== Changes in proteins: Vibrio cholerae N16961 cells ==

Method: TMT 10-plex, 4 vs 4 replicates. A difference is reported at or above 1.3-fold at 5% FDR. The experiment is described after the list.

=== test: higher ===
Symbol	Protein id	Protein name	Fold change	Same direction in	q
VC_1585	Q9KRQ1	Catalase	4.4x	4/4	9e-10
VC_A0957	Q9KKZ3	Malate synthase-related protein	3.7x	4/4	2e-06
VC_A1069	Q9KKN3	Methyl-accepting chemotaxis protein	2.9x	4/4	2e-09
VC_0736	Q9KTZ4	Isocitrate lyase	2.8x	4/4	2e-07
VC_0194	Q9KVF2	Glutathione hydrolase proenzyme	2.6x	4/4	2e-09
VC_1591	Q9KRP5	Oxidoreductase, short-chain dehydrogenase/reductase family	2.6x	4/4	5e-07
gbpA	Q9KLD5	GlcNAc-binding protein A	2.4x	4/4	2e-07
padC	Q9KPX2	Probable phenolic acid decarboxylase	2.4x	4/4	1e-08
VC_1590	Q9KRP6	Acetolactate synthase	2.3x	4/4	3e-09
VC_1449	Q9KS13	Uncharacterized protein	2.3x	4/4	3e-08
hlyA	P09545	Hemolysin	2.3x	4/4	2e-07
VC_A0108	Q9KN57	Type VI secretion system contractile sheath large subunit	2.2x	4/4	3e-08
VC_A0119	Q9KN46	ImpA_N domain-containing protein	2.1x	4/4	3e-06
VC_A0114	Q9KN51	Type VI secretion system baseplate subunit TssK	2.1x	4/4	2e-06
VC_A0116	Q9KN49	ClpB protein	2.1x	4/4	1e-08
VC_A0107	Q9KN58	Type VI secretion system contractile sheath small subunit	2x	4/4	5e-07
VC_0734	Q9KTZ6	Malate synthase	1.9x	4/4	2e-05
hlyB	P15492	Methyl-accepting chemotaxis protein HlyB	1.8x	4/4	2e-08
VC_1647	Q9KRJ3	Transport protein	1.8x	4/4	2e-05
prtV	Q9KMU6	Pre-pro-metalloprotease PrtV	1.8x	4/4	3e-08
VC_2750	Q9KNI8	GGDEF family protein	1.8x	4/4	2e-07
VC_2011	Q9KQI7	Outer membrane protein beta-barrel domain-containing protein	1.7x	4/4	2e-07
VC_1951	Q9KQP7	Cytochrome c-type protein	1.7x	4/4	5e-05
VC_A0115	Q9KN50	DotU domain-containing protein	1.7x	4/4	0.0002
VC_A0625	Q9KLW6	TonB receptor-related protein	1.7x	2/2	0.003
VC_1289	Q9KSG7	Methyl-accepting chemotaxis protein	1.6x	4/4	0.001
VC_1183	Q9KSS3	Agglutination protein	1.6x	4/4	0.002
VC_1249	Q9KSK7	Glycine cleavage system transcriptional repressor	1.6x	4/4	1e-06
VC_1577	Q9KRQ9	Lipid A biosynthesis lauroyl acyltransferase	1.6x	4/4	1e-07
hupA	Q9KV83	DNA-binding protein HU-alpha	1.6x	4/4	3e-05
VC_0502	Q9KUL6	Type IV pilin, putative	1.5x	4/4	7e-05
VC_1050	Q9KT55	Response regulator	1.5x	4/4	8e-07
VC_1579	Q9KRQ7	Enterobactin synthetase component F-related protein	1.5x	4/4	3e-07
VC_1840	Q9KR07	4HBT domain-containing protein	1.5x	4/4	0.0007
VC_1663	Q9KRH9	Heat shock protein HslJ	1.5x	4/4	1e-06
lplA	Q9KS71	Lipoate-protein ligase A	1.5x	4/4	0.02
ompV	P06111	Outer membrane protein OmpV	1.5x	4/4	1e-05
cobS	Q9KSL8	Adenosylcobinamide-GDP ribazoletransferase	1.4x	4/4	0.05
VC_1703	Q9KRD9	Uncharacterized protein	1.4x	4/4	2e-06
ilvC	Q9KVI4	Ketol-acid reductoisomerase (NADP(+))	1.4x	4/4	8e-07
VC_0900	Q9KTK2	GGDEF family protein	1.4x	4/4	1e-06
VC_1950	Q9KQP8	Trimethylamine-N-oxide reductase	1.4x	4/4	1e-06
VC_0514	Q9KUK4	Methyl-accepting chemotaxis protein	1.4x	4/4	0.04
VC_A0032	Q9KND3	Uncharacterized protein	1.4x	4/4	0.0002
VC_2264	Q9KPU8	UPF0325 protein VC_2264	1.4x	4/4	4e-06
VC_A0345	Q9KMJ8	DUF1349 domain-containing protein	1.4x	4/4	0.0002
VC_1031	Q9KT74	Inosine monophosphate dehydrogenase-related protein	1.4x	4/4	4e-06
VC_0665	Q9KU59	Sigma-54 dependent transcriptional regulator	1.4x	4/4	2e-06
VC_A0367	Q9KMI3	Uncharacterized protein	1.4x	4/4	2e-06
epsF	P45780	Type II secretion system protein F	1.4x	4/4	4e-05
VC_A0501	Q9KM82	Uncharacterized protein	1.4x	4/4	0.01
VC_0976	Q9KTC6	Protein QmcA	1.4x	4/4	3e-06
VC_1499	Q9KRY4	ABC transporter, ATP-binding protein	1.4x	4/4	0.0003
tpx	P0C6P9	Thiol peroxidase	1.4x	4/4	2e-05
bolA	Q9KPS0	DNA-binding transcriptional regulator BolA	1.3x	4/4	3e-06
VC_1152	Q9KSV4	HDOD domain-containing protein	1.3x	4/4	1e-05
VC_1064	Q9KT41	Lipoprotein-related protein	1.3x	4/4	3e-06
rmf	Q9KRZ9	Ribosome modulation factor	1.3x	4/4	0.006
VC_0271	Q9KV85	Hemolysin	1.3x	4/4	0.002
msrB	Q9KQK0	Peptide methionine sulfoxide reductase MsrB	1.3x	4/4	0.01
VC_1264	Q9KSJ2	Iron-regulated protein A, putative	1.3x	4/4	0.006
VC_2341	Q9KPM6	Long-chain-fatty-acid--CoA ligase, putative	1.3x	4/4	0.0001
VC_1147	Q9KSV9	Iron-containing alcohol dehydrogenase	1.3x	4/4	0.03
VC_A0112	Q9KN53	FHA domain-containing protein	1.3x	4/4	2e-05
VC_1445	Q9KS16	Histidine kinase	1.3x	2/2	0.02
acsA	Q9KV59	Acetyl-coenzyme A synthetase	1.3x	4/4	1e-05
epsD	P45779	Secretin GspD	1.3x	4/4	6e-06
VC_1344	H9L4S8	4-hydroxyphenylpyruvate dioxygenase	1.3x	4/4	6e-06
VC_0784	Q9KTV3	Sodium/alanine symporter	1.3x	4/4	0.001
VC_A0120	Q9KN45	IcmF-related protein	1.3x	4/4	0.0006
VC_1978	Q9KQM0	5'-deoxynucleotidase VC_1978	1.3x	4/4	7e-06
VC_A0178	Q9KMY8	FrnE protein	1.3x	4/4	4e-05
VC_A0047	Q9KNB8	Biotin_lipoyl_2 domain-containing protein	1.3x	4/4	2e-05
aroK	Q9KNV1	Shikimate kinase	1.3x	4/4	0.01

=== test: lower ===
Gene	Protein id	Description	Fold change	Same direction in	q
flaD	P0C6C6	Flagellin D	7.4x	4/4	1e-07
VC_2197	Q9KQ10	Flagellar hook protein FlgE	7.1x	4/4	2e-10
VC_1512	Q9KRX1	Formate dehydrogenase, iron-sulfur subunit	6.6x	4/4	1e-07
VC_2207	Q9KQ00	FlgO domain-containing protein	6.5x	4/4	9e-11
flaA	P0C6C3	Flagellin A	6.1x	4/4	8e-12
flaC	P0C6C5	Flagellin C	5.4x	4/4	3e-10
dctP	Q9KQR9	C4-dicarboxylate-binding periplasmic protein DctP	4.3x	4/4	5e-05
VC_1819	Q9KR28	Aldehyde dehydrogenase	4.1x	4/4	2e-06
VC_2206	Q9KQ01	Lipoprotein	4.1x	4/4	2e-08
VC_2529	Q9KP49	RNA polymerase sigma-54 factor	4.1x	4/4	1e-06
VC_1008	Q9KT95	Sodium-type flagellar protein MotY	3.4x	4/4	3e-08
flgI	Q9KQ14	Flagellar P-ring protein	3.4x	4/4	3e-06
VC_2601	Q9KNX9	Sodium-type flagellar protein MotX	3.1x	4/4	8e-05
VC_1516	Q9KRW8	Iron-sulfur cluster-binding protein	2.9x	4/4	3e-06
VC_1511	Q9KRX2	Formate dehydrogenase, cytochrome B556 subunit	2.9x	4/4	1e-06
VC_1678	Q9KRG4	Phage shock protein A	2.7x	4/4	8e-07
flaB	P0C6C4	Flagellin B	2.7x	4/4	7e-08
VC_1185	Q9KSS1	GGDEF family protein	2.6x	4/4	5e-07
VC_1367	Q9KS92	GGDEF family protein	2.5x	4/4	0.0006
VC_1523	Q9KRW1	PBP_domain domain-containing protein	2.3x	4/4	2e-09
VC_A0659	Q9KLT2	Protein F-related protein	2.3x	4/4	1e-07
VC_2191	Q9KQ16	Flagellar hook-associated protein 1	2.3x	4/4	2e-06
VC_0972	Q9KTD0	Porin, putative	2.2x	4/4	1e-07
VC_A0176	Q9KMZ0	Methyl-accepting chemotaxis protein	2.1x	4/4	1e-07
tatA	P57051	Sec-independent protein translocase protein TatA	2.1x	4/4	2e-05
VC_1676	Q9KRG6	Phage shock protein C	1.9x	4/4	0.001
VC_2067	Q9KQD3	MinD-related protein	1.8x	4/4	1e-07
VC_2068	Q9KQD2	Flagellar biosynthesis protein FlhF	1.8x	4/4	6e-07
atpC	Q9KNH6	ATP synthase epsilon chain	1.8x	4/4	0.0001
VC_2418	Q9KPF0	Thiol:disulfide interchange protein	1.7x	4/4	0.0005
lpxC	Q9KPH2	UDP-3-O-acyl-N-acetylglucosamine deacetylase	1.7x	4/4	2e-06
VC_2208	Q9KPZ9	Flagellar protein FlgT	1.7x	4/4	7e-08
rpoS	O51804	RNA polymerase sigma factor RpoS	1.7x	4/4	2e-06
VC_2133	Q9KQ69	Flagellar M-ring protein	1.7x	4/4	2e-07
zapB	Q9KNP5	Cell division protein ZapB	1.7x	4/4	6e-07
VC_2131	Q9KQ70	Flagellar assembly protein FliH	1.6x	4/4	1e-07
fliG	Q9X4Q9	Flagellar motor switch protein FliG	1.6x	4/4	3e-06
VC_2305	Q9KPR1	Outer membrane protein OmpK	1.6x	4/4	2e-06
VC_A0697	Q9KLP6	Histidine kinase	1.6x	4/4	3e-05
groES1	Q9KNR6	Co-chaperonin GroES 1	1.6x	4/4	0.0001
VC_A0801	Q9KLE5	Inosine-guanosine kinase	1.6x	4/4	1e-05
VC_1690	Q9KRF2	Alpha-1,6-galactosidase, putative	1.6x	4/4	0.0009
flhA	Q9KQD1	Flagellar biosynthesis protein FlhA	1.6x	4/4	2e-07
VC_1077	Q9KT28	Uncharacterized protein	1.6x	4/4	2e-05
VC_2013	Q9KQI5	PTS system glucose-specific EIICB component	1.6x	4/4	2e-05
VC_A1067	Q9KKN5	Aldehyde dehydrogenase	1.6x	4/4	8e-07
deoB	Q9KPL9	Phosphopentomutase	1.5x	4/4	1e-06
VC_1854	Q9KQZ3	Porin, putative	1.5x	4/4	5e-07
VC_0018	Q9KVX0	16 kDa heat shock protein A	1.5x	4/4	1e-05
hupB	Q9KQS9	DNA-binding protein HU-beta	1.5x	4/4	0.0001
glnAv	Q9KNJ2	Glutamine synthetase	1.5x	4/4	3e-07
VC_1679	Q9KRG3	Psp operon transcriptional activator	1.5x	4/4	0.0006
skp	Q9KPW1	Chaperone protein Skp	1.5x	4/4	0.0006
VC_1299	Q9KSF7	6-carboxy-5,6,7,8-tetrahydropterin synthase	1.5x	4/4	0.003
VC_2344	Q9KPM3	PilZ domain-containing protein	1.5x	4/4	7e-06
VC_1252	Q9KSK4	CinA-like protein	1.5x	4/4	2e-06
VC_2130	Q9KQ71	Flagellum-specific ATP synthase FliI	1.5x	4/4	3e-06
irgA	P0C6R0	Iron-regulated outer membrane virulence protein	1.5x	4/4	7e-07
smg	Q9KVU0	Protein Smg homolog	1.4x	4/4	5e-05
VC_0428	Q9KUT7	Universal stress protein	1.4x	4/4	0.007
VC_1325	Q9KSD3	Autoinducer 2-binding periplasmic protein LuxP	1.4x	4/4	9e-06
VC_A0773	Q9KLH1	Methyl-accepting chemotaxis protein	1.4x	4/4	2e-06
VC_2064	Q9KQD6	Protein phosphatase CheZ	1.4x	4/4	5e-05
VC_0965	Q9KTD7	Phosphoenolpyruvate-protein phosphotransferase	1.4x	4/4	8e-06
VC_2058	Q9KQE2	DUF2802 domain-containing protein	1.4x	4/4	9e-06
tpiA	Q9KNR1	Triosephosphate isomerase	1.4x	4/4	2e-05
VC_1527	Q9KRV7	Molybdopterin molybdenumtransferase	1.4x	4/4	3e-05
VC_1866	Q9KQY1	Formate acetyltransferase	1.4x	4/4	2e-06
groEL2	Q9KLC6	Chaperonin GroEL 2	1.4x	4/4	0.0005
VC_2099	Q9KQA1	Flavodoxin	1.4x	4/4	0.0003
VC_0620	Q9KUA3	Peptide ABC transporter, periplasmic peptide-binding protein	1.4x	4/4	2e-06
tnaA	Q9KN05	Tryptophanase	1.4x	4/4	4e-05
VC_1898	Q9KQV0	Methyl-accepting chemotaxis protein	1.4x	4/4	2e-06
cheR2	Q9KS61	Chemotaxis protein methyltransferase 2	1.4x	4/4	4e-05
efp	Q9KNS1	Elongation factor P	1.4x	4/4	9e-05
ntrC	Q9KNI9	DNA-binding transcriptional regulator NtrC	1.4x	4/4	0.0001
lldD	Q9KKW6	L-lactate dehydrogenase	1.3x	4/4	2e-06
sucD	Q9KQB6	Succinate--CoA ligase	1.3x	4/4	5e-05
moaA	Q9KT81	GTP 3',8-cyclase	1.3x	4/4	0.0002
VC_A0945	Q9KL05	Maltodextrin-binding protein	1.3x	4/4	4e-06
cheB3	Q9KS59	Protein-glutamate methylesterase/protein-glutamine glutaminase 3	1.3x	4/4	0.0002
VC_A0800	Q9KLE6	CreA protein	1.3x	4/4	0.005
VC_A0985	Q9KKW5	Oxidoreductase/iron-sulfur cluster-binding protein	1.3x	4/4	4e-06
fdhD	Q9KRW5	Sulfur carrier protein FdhD	1.3x	4/4	0.0003
VC_A0165	Q9KN01	GGDEF family protein	1.3x	4/4	0.001
VC_0687	Q9KU42	Carbon starvation protein A, putative	1.3x	4/4	5e-06
VC_1154	Q9KSV2	Outer membrane protein beta-barrel domain-containing protein	1.3x	4/4	5e-06
murI	Q9KVI7	Glutamate racemase	1.3x	4/4	0.0002
VC_A0025	Q9KNE0	Transporter, NadC family	1.3x	4/4	6e-05
rplL	Q9KV31	Large ribosomal subunit protein bL12	1.3x	4/4	0.0001
VC_0306	Q9KV51	Thioredoxin	1.3x	4/4	3e-05
VC_2232	Q9KPY0	TIGR03503 family protein	1.3x	4/4	4e-05
pyrH	Q9KPV4	Uridylate kinase	1.3x	4/4	7e-06
VC_2033	Q9KQG5	Aldehyde-alcohol dehydrogenase	1.3x	4/4	8e-06
VC_2063	Q9KQD7	Phosphorelay protein LuxU	1.3x	4/4	7e-06

The comparison: rpoN knockout vs parent strain. The rpoN gene encodes sigma-54, an alternative sigma factor that drives flagellar genes and other pathways. In N16961, which carries a naturally defective hapR, deleting rpoN shows sigma-54 effects largely apart from the HapR quorum-sensing regulon. Whole-cell proteomes were compared by TMT proteomics.

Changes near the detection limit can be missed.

Flagellins, the hook protein FlgE and the motor proteins MotX and MotY are several-fold lower, consistent with sigma-54 control of the flagellar cascade. Sigma-54 itself is still detected at reduced level, as expected from ratio compression with isobaric tags. Catalase, glyoxylate-shunt enzymes (isocitrate lyase, malate synthase) and several type VI secretion components are higher.